== Mesocricetus auratus Dolichyl-diphosphooligosaccharide--protein glycosyltransferase subunit STT3A (Stt3a) [A0A1U7RF35] ==

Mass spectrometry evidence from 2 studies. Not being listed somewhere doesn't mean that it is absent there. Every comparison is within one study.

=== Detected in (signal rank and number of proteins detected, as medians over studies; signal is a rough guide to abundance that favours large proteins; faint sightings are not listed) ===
BHK-21 cells | #460 of 7000 (1 study)
inferior colliculus | #1800 of 5000 (1 study)

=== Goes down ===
hamster BHK-21 fibroblast cells; 4 °C cold exposure vs 37 °C: 1.6× (n=4)